Title: TG 44:2

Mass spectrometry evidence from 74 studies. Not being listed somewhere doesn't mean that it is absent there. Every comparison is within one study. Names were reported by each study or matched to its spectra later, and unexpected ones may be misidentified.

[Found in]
blood plasma (Homo sapiens)  17 studies
blood serum (Homo sapiens)  7 studies
liver (Mus musculus)  7 studies
subcutaneous adipose tissue (Homo sapiens)  3 studies
feces (Homo sapiens)  3 studies
sciatic nerve (Mus musculus)  3 studies
blood plasma (Mus musculus)  3 studies
cerebral cortex (Mus musculus)  3 studies
visceral adipose tissue (Homo sapiens)  2 studies
Huh-7 Lok cells (Homo sapiens)  2 studies
basal ganglia (Mus musculus)  2 studies
cerebellum (Mus musculus)  2 studies
hippocampus (Mus musculus)  2 studies
hypothalamus (Mus musculus)  2 studies
medulla (Mus musculus)  2 studies
midbrain (Mus musculus)  2 studies
olfactory bulb (Mus musculus)  2 studies
pons (Mus musculus)  2 studies
thalamus (Mus musculus)  2 studies
feces (microbial community with Homo sapiens)  2 studies
eggs (Aedes albopictus)  1 study
head (Drosophila melanogaster)  1 study
adipocytes (Homo sapiens)  1 study
dried blood spots (Homo sapiens)  1 study
Huh7 cells (Homo sapiens)  1 study
GSC 8-11 cells (Homo sapiens)  1 study
pancreatic cyst fluid (Homo sapiens)  1 study
skeletal muscle (Homo sapiens)  1 study
muscle (Homo sapiens)  1 study
K562 cells (Homo sapiens)  1 study
liver (Homo sapiens)  1 study
22Rv1 cells (Homo sapiens)  1 study
hepatocytes (Homo sapiens)  1 study
intestinal lumen (Homo sapiens)  1 study
stool (Homo sapiens)  1 study
thyroid (Homo sapiens)  1 study
aortic valve (Homo sapiens)  1 study
vitreous humor (Homo sapiens)  1 study
Hep3B cells (Homo sapiens)  1 study
dorsal root ganglion (Mus musculus)  1 study
retina (Mus musculus)  1 study
macrophages (Mus musculus)  1 study
skeletal muscle (Mus musculus)  1 study
kidney (Mus musculus)  1 study
ear skin (Mus musculus)  1 study
lung airways (Mus musculus)  1 study
heart (Mus musculus)  1 study
blood serum (Mus musculus)  1 study
inguinal adipose tissue (Mus musculus)  1 study
perigonadal adipose tissue (Mus musculus)  1 study
MC38 tumor (Mus musculus)  1 study
visceral adipose tissue (Mus musculus)  1 study
feces (Mus musculus)  1 study
portal vein plasma (Mus musculus)  1 study
cecal contents (Mus musculus)  1 study
blood plasma (Rattus norvegicus)  1 study
supraspinatus muscle (Rattus norvegicus)  1 study
distal colon (Rattus norvegicus)  1 study
colon (Rattus norvegicus)  1 study
intestinal neoplasm (Rattus norvegicus)  1 study
blood serum (Rattus norvegicus)  1 study
gastrocnemius muscle (Rattus norvegicus)  1 study

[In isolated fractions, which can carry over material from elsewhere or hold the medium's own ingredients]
culture medium (Homo sapiens)  1 study
cultured cells, culture medium (Veillonella parvula)  1 study

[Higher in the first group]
blood plasma of mice; db/db diabetic vs db/m control: 2.7x (n=5)
blood plasma of healthy adults in a meal-challenge crossover study; 2 h after GLA-rich meal vs fasting baseline: 18x (n=22)
blood plasma of healthy adults in a meal-challenge crossover study; 2 h after control fat meal vs fasting baseline: 19x (n=20)
blood plasma of healthy adult volunteers; 2 h vs 0 h after a control-fat meal: 13x (n=20)
blood plasma of healthy adult volunteers; 4 h vs 0 h after a control-fat meal: 9.2x (n=20)
blood plasma of healthy adult volunteers; 2 h vs 0 h after a gamma-linolenic acid (borage oil) meal: 12x (n=22)
blood plasma of healthy adult volunteers; 4 h vs 0 h after a gamma-linolenic acid (borage oil) meal: 8.1x (n=22)
blood plasma of healthy adults; 2 h after control fat meal vs before the meal: 11x (n=20)
blood plasma of healthy adults; 4 h after control fat meal vs before the meal: 8.1x (n=20)
blood plasma of healthy adults; 2 h after GLA-rich borage oil meal vs before the meal: 12x (n=22)
blood plasma of healthy adults; 4 h after GLA-rich borage oil meal vs before the meal: 8.2x (n=22)
blood plasma of healthy adults; 2 h vs 0 h after control fat meal: 14x (n=20)
blood plasma of healthy adults; 4 h vs 0 h after control fat meal: 9.6x (n=20)
blood plasma of healthy adults; 2 h vs 0 h after gamma-linolenic acid fat meal: 15x (n=22)
blood plasma of healthy adults; 4 h vs 0 h after gamma-linolenic acid fat meal: 9.4x (n=22)
blood plasma of healthy adults; 2 h vs 0 h after a control fat meal: 26x (n=20)
blood plasma of healthy adults; 4 h vs 0 h after a control fat meal: 17x (n=20)
blood plasma of healthy adults; 2 h vs 0 h after a gamma-linolenic acid-rich fat meal: 14x (n=22)
blood plasma of healthy adults; 4 h vs 0 h after a gamma-linolenic acid-rich fat meal: 8.8x (n=22)
blood plasma of healthy adult volunteers; 4 h after GLA fat meal vs baseline: 15x (n=22)
blood plasma of healthy adult volunteers; 2 h after control fat meal vs baseline: 23x (n=20)
blood plasma of healthy adult volunteers; 4 h after control fat meal vs baseline: 17x (n=20)
blood plasma of healthy adult humans; 2 h vs 0 h after control fat meal: 45x (n=20)
blood plasma of healthy adult humans; 4 h vs 0 h after control fat meal: 33x (n=20)
blood plasma of healthy adult humans; 2 h vs 0 h after gamma-linolenic acid fat meal: 36x (n=22)
blood plasma of healthy adult humans; 4 h vs 0 h after gamma-linolenic acid fat meal: 23x (n=22)
blood plasma of healthy adults; 2 h after control fat meal vs before the meal: 41x (n=20)
blood plasma of healthy adults; 4 h after control fat meal vs before the meal: 28x (n=20)
blood plasma of healthy adults; 2 h after GLA-rich borage oil meal vs before the meal: 42x (n=22)
blood plasma of healthy adults; 4 h after GLA-rich borage oil meal vs before the meal: 26x (n=22)
blood plasma of healthy adults; 4 h after control fat meal vs before the meal: 16x (n=20)
blood plasma of healthy adults; 4 h after gamma-linolenic acid (borage oil) meal vs before the meal: 15x (n=22)
blood plasma of healthy adult volunteers; enteral nutrition diet vs omnivore diet, day 5: 23x (n=9)
plasma of female mice with experimental autoimmune encephalomyelitis; lauric acid-rich diet vs normal chow, both with vehicle: 55x (n=9)
blood plasma of rats fed a high-fat diet; after meal vs before meal, high-fat diet: 2.8x (n=10)
serum from older men; diabetes vs non-diabetic controls: 3.4x (n=5)
stool of healthy adult volunteers; exclusive enteral nutrition diet vs omnivore diet: 11x (n=10)
stool of healthy adult volunteers; vegan diet vs omnivore diet: 3.8x (n=8)
microdissected lung airways of adult male BALB/c mice; ozone vs filtered air, saline-sensitized: 1.9x (n=8)
left supraspinatus muscle of rats; 10 days after rotator cuff tear vs before tear: 5.7x (n=5)
left supraspinatus muscle of rats; 30 days after rotator cuff tear vs before tear: 6.9x (n=5)
left supraspinatus muscle of rats; 60 days after rotator cuff tear vs before tear: 22x (n=5)
visceral white adipose tissue pools from humans; obese vs lean, visceral depot: 1.7x (n=3)

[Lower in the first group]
plasma of obese postmenopausal breast cancer survivors on the Ornish diet weight-loss program; 1 month vs baseline on the Ornish diet: 4.2x (n=10)
plasma of obese postmenopausal breast cancer survivors on the Ornish diet weight-loss program; 6 months vs baseline on the Ornish diet: 4.6x (n=10)
plasma of obese postmenopausal breast cancer survivors on the South Beach diet weight-loss program; 1 month vs baseline on the South Beach diet: 2.9x (n=10)
serum of adult male and female Sprague-Dawley rats; repeated closed-head impacts vs sham, 4 h after: 2.3x (n=11)
serum of adult mice; fasted vs fed in TgL mice after tamoxifen: 10x (n=4)
colon of rats; fish oil vs no fish oil, both with AOM: 2.5x (n=3)
dorsal root ganglia of male C57BL/6 mice; diet reversal to 10% fat vs continued high-fat diet, at 24 weeks: 2.7x (n=10)
ear skin of mice at 10 weeks of age; Spade vs wild type at 10 weeks: 3.5x (n=3)
feces of adult C57BL/6 mice; specific-pathogen-free microbiota vs germ-free: 4.5x (n=6)
microdissected lung airways of adult male BALB/c mice; house dust mite sensitization vs saline, filtered air: 2x (n=8)